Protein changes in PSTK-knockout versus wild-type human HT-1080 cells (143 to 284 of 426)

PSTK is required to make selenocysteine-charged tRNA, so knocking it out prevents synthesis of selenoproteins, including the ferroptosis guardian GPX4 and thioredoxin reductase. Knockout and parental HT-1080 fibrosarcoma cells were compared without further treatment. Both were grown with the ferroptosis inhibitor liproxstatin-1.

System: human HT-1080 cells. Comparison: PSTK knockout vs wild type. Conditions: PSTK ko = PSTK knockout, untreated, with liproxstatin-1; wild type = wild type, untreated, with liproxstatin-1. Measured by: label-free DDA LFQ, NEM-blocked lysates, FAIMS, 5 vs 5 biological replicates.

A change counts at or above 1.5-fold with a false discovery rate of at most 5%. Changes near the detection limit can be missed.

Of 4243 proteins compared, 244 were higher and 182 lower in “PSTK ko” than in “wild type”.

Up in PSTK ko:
Protein PALS2 (PALS2): 2.1×, 5/5 agree, q=0.003; Septin-10 (SEPTIN10): 2×, 5/5 agree, q=0.0001; Four and a half LIM domains protein 2 (FHL2): 2×, 5/5 agree, q=0.0003; Synaptopodin (SYNPO): 2×, 5/5 agree, q=0.04; Protein furry homolog-like (FRYL): 2×, 5/5 agree, q=0.002; Carbonyl reductase [NADPH] 1 (CBR1): 2×, 5/5 agree, q=4e-06; Tudor domain-containing protein 7 (TDRD7): 2×, 5/5 agree, q=0.02; Succinate--CoA ligase [ADP-forming] subunit beta, mitochondrial (SUCLA2): 2×, 5/5 agree, q=0.01; Thymidine kinase, cytosolic (TK1): 2×, 5/5 agree, q=0.04; Golgi SNAP receptor complex member 2 (GOSR2): 2×, 4/4 agree, q=0.05; Kinetochore protein Spc25 (SPC25): 2×, 4/4 agree, q=0.007; Leucyl-cystinyl aminopeptidase (LNPEP): 2×, 5/5 agree, q=0.0001.
NADP-dependent malic enzyme (ME1): 1.9×, 5/5 agree, q=2e-06; Flavin reductase (NADPH) (BLVRB): 1.9×, 5/5 agree, q=7e-06; cAMP-dependent protein kinase catalytic subunit gamma (PRKACG): 1.9×, 5/5 agree, q=0.002; Cytosolic 5'-nucleotidase 3A (NT5C3A): 1.9×, 5/5 agree, q=0.007; M-phase phosphoprotein 8 (MPHOSPH8): 1.9×, 2/2 agree, q=0.04; Quinone oxidoreductase-like protein 1 (CRYZL1): 1.9×, 5/5 agree, q=0.0005; Serpin B8 (SERPINB8): 1.9×, 5/5 agree, q=8e-06; Glutamine--fructose-6-phosphate aminotransferase [isomerizing] 2 (GFPT2): 1.9×, 5/5 agree, q=8e-06; F-box/WD repeat-containing protein 11 (FBXW11): 1.9×, 2/2 agree, q=0.05; Mitochondrial carrier homolog 1 (MTCH1): 1.9×, 5/5 agree, q=0.0006; MICOS complex subunit MIC13 (MICOS13): 1.9×, 3/3 agree, q=0.05; Four and a half LIM domains protein 1 (FHL1): 1.9×, 5/5 agree, q=9e-06.
Thiopurine S-methyltransferase (TPMT): 1.9×, 5/5 agree, q=0.02; Tubulin beta-1 chain (TUBB1): 1.9×, 5/5 agree, q=0.01; Syndecan-1 (SDC1): 1.9×, 5/5 agree, q=0.005; Importin-8 (IPO8): 1.9×, 5/5 agree, q=0.0007; Procathepsin L (CTSL): 1.9×, 5/5 agree, q=0.005; Isocitrate dehydrogenase [NADP], mitochondrial (IDH2): 1.9×, 5/5 agree, q=0.01; WD repeat-containing protein 11 (WDR11): 1.9×, 5/5 agree, q=0.04; Glycerol-3-phosphate acyltransferase 3 (GPAT3): 1.9×, 5/5 agree, q=0.0002; Ectopic P granules protein 5 homolog (EPG5): 1.9×, 5/5 agree, q=0.04; Endoplasmic reticulum transmembrane helix translocase (ATP13A1): 1.9×, 5/5 agree, q=0.02; Plastin-3 (PLS3): 1.8×, 5/5 agree, q=2e-06; Syndetin (VPS50): 1.8×, 5/5 agree, q=0.03.
Peroxisomal acyl-coenzyme A oxidase 3 (ACOX3): 1.8×, 5/5 agree, q=0.01; Glycogen debranching enzyme (AGL): 1.8×, 5/5 agree, q=0.01; Prolow-density lipoprotein receptor-related protein 1 (LRP1): 1.8×, 5/5 agree, q=0.0008; Kinetochore-associated protein 1 (KNTC1): 1.8×, 5/5 agree, q=0.02; Ubiquitin carboxyl-terminal hydrolase isozyme L3 (UCHL3): 1.8×, 5/5 agree, q=7e-05; Adenosine kinase (ADK): 1.8×, 5/5 agree, q=3e-05; 5'-AMP-activated protein kinase catalytic subunit alpha-1 (PRKAA1): 1.8×, 5/5 agree, q=0.002; Delta(14)-sterol reductase LBR (LBR): 1.8×, 5/5 agree, q=0.0009; Rab GTPase-binding effector protein 1 (RABEP1): 1.8×, 5/5 agree, q=0.02; Legumain (LGMN): 1.8×, 5/5 agree, q=0.03; Annexin A6 (ANXA6): 1.8×, 5/5 agree, q=5e-06; Receptor-interacting serine/threonine-protein kinase 1 (RIPK1): 1.8×, 5/5 agree, q=0.008.
Glutamine amidotransferase-like class 1 domain-containing protein 3, mitochondrial (GATD3): 1.8×, 5/5 agree, q=6e-05; Superoxide dismutase [Cu-Zn] (SOD1): 1.8×, 5/5 agree, q=0.007; Osteoclast-stimulating factor 1 (OSTF1): 1.8×, 5/5 agree, q=0.001; 3-phosphoinositide-dependent protein kinase 1 (PDPK1): 1.8×, 5/5 agree, q=0.002; Protein-glutamine gamma-glutamyltransferase 2 (TGM2): 1.8×, 5/5 agree, q=6e-06; Lipid scramblase CLPTM1L (CLPTM1L): 1.8×, 5/5 agree, q=0.0003; Tight junction protein 1 (TJP1): 1.8×, 5/5 agree, q=0.0002; Alpha-mannosidase 2 (MAN2A1): 1.8×, 5/5 agree, q=0.03; ARF GTPase-activating protein GIT2 (GIT2): 1.8×, 5/5 agree, q=0.006; V-type proton ATPase 116 kDa subunit a 1 (ATP6V0A1): 1.8×, 5/5 agree, q=0.002; FERM, ARHGEF and pleckstrin domain-containing protein 1 (FARP1): 1.8×, 5/5 agree, q=0.04; Tyrosine-protein phosphatase non-receptor type 22 (PTPN22): 1.8×, 5/5 agree, q=0.03.
Aurora kinase A (AURKA): 1.7×, 5/5 agree, q=0.04; Aspartyl/asparaginyl beta-hydroxylase (ASPH): 1.7×, 5/5 agree, q=8e-06; Thioredoxin reductase 1, cytoplasmic (TXNRD1): 1.7×, 5/5 agree, q=2e-06; Phosphopentomutase (PGM2): 1.7×, 5/5 agree, q=8e-06; Vacuolar protein-sorting-associated protein 36 (VPS36): 1.7×, 5/5 agree, q=0.02; Adenylyl cyclase-associated protein 2 (CAP2): 1.7×, 5/5 agree, q=0.02; Cytoskeleton-associated protein 2 (CKAP2): 1.7×, 5/5 agree, q=0.004; Glucose-6-phosphate 1-dehydrogenase (G6PD): 1.7×, 5/5 agree, q=5e-06; Ubiquilin-2 (UBQLN2): 1.7×, 5/5 agree, q=0.003; Eukaryotic translation initiation factor 5B (EIF5B): 1.7×, 5/5 agree, q=8e-06; Long-chain-fatty-acid--CoA ligase 4 (ACSL4): 1.7×, 5/5 agree, q=0.0001.

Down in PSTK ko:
Uncharacterized protein CXorf38 (CXorf38): 1.9×, 4/4 agree, q=0.01; 3'-5' exoribonuclease 1 (ERI1): 1.9×, 4/4 agree, q=0.004; rRNA methyltransferase 3, mitochondrial (MRM3): 1.9×, 3/3 agree, q=0.04; Serine protease 23 (PRSS23): 1.9×, 5/5 agree, q=0.002; Melanoma-associated antigen 1 (MAGEA1): 1.9×, 5/5 agree, q=0.0003; Ras-related protein Rab-43 (RAB43): 1.9×, 5/5 agree, q=0.004; Arfaptin-2 (ARFIP2): 1.9×, 5/5 agree, q=0.0003; Fermitin family homolog 1 (FERMT1): 1.9×, 4/4 agree, q=0.02; Large neutral amino acids transporter small subunit 1 (SLC7A5): 1.9×, 5/5 agree, q=0.0008; Mediator of RNA polymerase II transcription subunit 15 (MED15): 1.9×, 4/4 agree, q=0.006; Probable bifunctional dTTP/UTP pyrophosphatase/methyltransferase protein (ASMTL): 1.8×, 5/5 agree, q=0.0009; Tetratricopeptide repeat protein 17 (TTC17): 1.8×, 2/2 agree, q=0.02; CDKN2A-interacting protein (CDKN2AIP): 1.8×, 5/5 agree, q=0.0007; NAD(P) transhydrogenase, mitochondrial (NNT): 1.8×, 4/4 agree, q=0.004; Heme oxygenase 2 (HMOX2): 1.8×, 5/5 agree, q=0.02; Melanoma-associated antigen D2 (MAGED2): 1.8×, 5/5 agree, q=0.0002; DNA polymerase alpha catalytic subunit (POLA1): 1.8×, 5/5 agree, q=0.02; Sentrin-specific protease 3 (SENP3): 1.8×, 5/5 agree, q=0.003; Spermatogenesis-associated serine-rich protein 2 (SPATS2): 1.8×, 5/5 agree, q=0.001; Cdc42 effector protein 3 (CDC42EP3): 1.8×, 3/3 agree, q=0.02; DNA repair protein complementing XP-C cells (XPC): 1.8×, 4/4 agree, q=0.006; 2-(3-amino-3-carboxypropyl)histidine synthase subunit 2 (DPH2): 1.8×, 5/5 agree, q=0.005; Insulin-like growth factor-binding protein 7 (IGFBP7): 1.8×, 4/4 agree, q=0.02; Torsin-1B (TOR1B): 1.8×, 5/5 agree, q=0.01; Kelch domain-containing protein 4 (KLHDC4): 1.8×, 5/5 agree, q=0.009; ADP-ribosylation factor-like protein 4C (ARL4C): 1.7×, 5/5 agree, q=0.003; RNA-binding protein 3 (RBM3): 1.7×, 5/5 agree, q=0.0002; Torsin-4A (TOR4A): 1.7×, 3/3 agree, q=0.04; Amidophosphoribosyltransferase (PPAT): 1.7×, 5/5 agree, q=0.0002; Sperm-associated antigen 7 (SPAG7): 1.7×, 5/5 agree, q=0.02.
Annexin A1 (ANXA1): 1.7×, 5/5 agree, q=8e-05; Diphosphoinositol polyphosphate phosphohydrolase 2 (NUDT4/NUDT4B): 1.7×, 5/5 agree, q=0.03; General transcription factor 3C polypeptide 4 (GTF3C4): 1.7×, 5/5 agree, q=0.01; RNA-binding protein 6 (RBM6): 1.7×, 5/5 agree, q=0.04; Crooked neck-like protein 1 (CRNKL1): 1.7×, 5/5 agree, q=0.002; High mobility group protein B3 (HMGB3): 1.7×, 5/5 agree, q=0.0003; Fibronectin (FN1): 1.7×, 5/5 agree, q=0.0001; 5-cytosine rRNA methyltransferase NSUN4 (NSUN4): 1.7×, 5/5 agree, q=0.01; Protein RCC2 (RCC2): 1.7×, 5/5 agree, q=0.0002; Annexin A5 (ANXA5): 1.7×, 5/5 agree, q=2e-05; Zinc finger CCHC domain-containing protein 3 (ZCCHC3): 1.7×, 5/5 agree, q=0.003; Tyrosine-protein kinase Lyn (LYN): 1.7×, 2/2 agree, q=0.03; Solute carrier family 12 member 2 (SLC12A2): 1.7×, 4/4 agree, q=0.03; Riboflavin kinase (RFK): 1.7×, 4/4 agree, q=0.009; DNA primase small subunit (PRIM1): 1.7×, 3/3 agree, q=0.01; Large ribosomal subunit protein uL1m (MRPL1): 1.7×, 5/5 agree, q=0.002; Serine/threonine-protein phosphatase 6 regulatory ankyrin repeat subunit C (ANKRD52): 1.7×, 4/4 agree, q=0.03; Mitotic checkpoint serine/threonine-protein kinase BUB1 beta (BUB1B): 1.7×, 5/5 agree, q=0.01; 28S rRNA (uridine-N(3))-methyltransferase (SPOUT1): 1.7×, 4/4 agree, q=0.03; DNA polymerase epsilon subunit 3 (POLE3): 1.7×, 5/5 agree, q=0.05; ADP-ribosylation factor-binding protein GGA2 (GGA2): 1.7×, 5/5 agree, q=0.01; Long-chain fatty acid transport protein 4 (SLC27A4): 1.7×, 5/5 agree, q=0.009; Guanine nucleotide-binding protein G(q) subunit alpha (GNAQ): 1.6×, 5/5 agree, q=0.002; Uncharacterized protein KIAA1671 (KIAA1671): 1.6×, 2/2 agree, q=0.03; High mobility group protein B2 (HMGB2): 1.6×, 5/5 agree, q=0.0008; Nucleolar and coiled-body phosphoprotein 1 (NOLC1): 1.6×, 5/5 agree, q=0.0006; Enhancer of mRNA-decapping protein 3 (EDC3): 1.6×, 5/5 agree, q=0.03; Exosome complex component RRP45 (EXOSC9): 1.6×, 5/5 agree, q=0.01; CDGSH iron-sulfur domain-containing protein 2 (CISD2): 1.6×, 5/5 agree, q=0.002; 1-phosphatidylinositol 4,5-bisphosphate phosphodiesterase beta-3 (PLCB3): 1.6×, 5/5 agree, q=0.01.
C-terminal-binding protein 2 (CTBP2): 1.6×, 5/5 agree, q=0.0008; tRNA methyltransferase 10 homolog C (TRMT10C): 1.6×, 5/5 agree, q=0.003; Active regulator of SIRT1 (RPS19BP1): 1.6×, 4/4 agree, q=0.02; Protein NDRG1 (NDRG1): 1.6×, 5/5 agree, q=4e-05; Bifunctional 3'-phosphoadenosine 5'-phosphosulfate synthase 1 (PAPSS1): 1.6×, 5/5 agree, q=0.0007; Peptidyl-prolyl cis-trans isomerase D (PPID): 1.6×, 5/5 agree, q=0.0004; RNA exonuclease 4 (REXO4): 1.6×, 5/5 agree, q=0.007; [Pyruvate dehydrogenase [acetyl-transferring]]-phosphatase 1, mitochondrial (PDP1): 1.6×, 5/5 agree, q=0.005; Peroxiredoxin-4 (PRDX4): 1.6×, 5/5 agree, q=2e-05; Tripartite motif-containing protein 5 (TRIM5): 1.6×, 5/5 agree, q=0.04; ADP-ribosylation factor GTPase-activating protein 3 (ARFGAP3): 1.6×, 4/4 agree, q=0.05.